Trypanosoma cruzi Tc00.1047053511727.290 – RNA-binding protein, putative [Q4DY30]

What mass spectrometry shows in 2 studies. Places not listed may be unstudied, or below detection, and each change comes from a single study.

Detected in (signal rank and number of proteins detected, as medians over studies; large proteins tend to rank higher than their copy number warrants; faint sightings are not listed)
• epimastigotes | rank 71 of 7500 (1 study)
• amastigotes | rank 100 of 4700 (1 study)
• trypomastigotes | rank 170 of 3400 (1 study)
• cultured cells | rank 260 of 1900 (1 study)
• cultured cells | rank 320 of 1900 (1 study)